== Urea-proton symporter DUR3 (DUR3), Arabidopsis thaliana ==

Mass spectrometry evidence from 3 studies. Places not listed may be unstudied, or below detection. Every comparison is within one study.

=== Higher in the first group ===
* leaves of 28-day-old Arabidopsis thaliana plants | pNHP1 line vs wild type | quantified only in pNHP1 (n=3)
* leaves of 28-day-old Arabidopsis thaliana plants | pNHP2 line vs wild type | quantified only in pNHP2 (n=3)
* Arabidopsis thaliana Col-0 plants | nitrogen starvation vs control with nitrogen | quantified only in nitrogen starvation (n=4)
* Arabidopsis thaliana plants | nitrogen starvation vs control with nitrogen, in atg8 nine-gene mutant | quantified only in atg8 N starvation (n=4)

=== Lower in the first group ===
* roots of 11-day-old Arabidopsis thaliana seedlings | 10 mM KNO3 vs 1 mM KNO3, in Col-0 wild type | 8.7x (n=4)
* roots of 11-day-old Arabidopsis thaliana seedlings | 10 mM KNO3 vs 1 mM KNO3, in nlp7 mutant | 3.9x (n=4)
* roots of 11-day-old Arabidopsis thaliana seedlings | 10 mM KNO3 vs 1 mM KNO3, in anac mutant | 5.4x (n=3)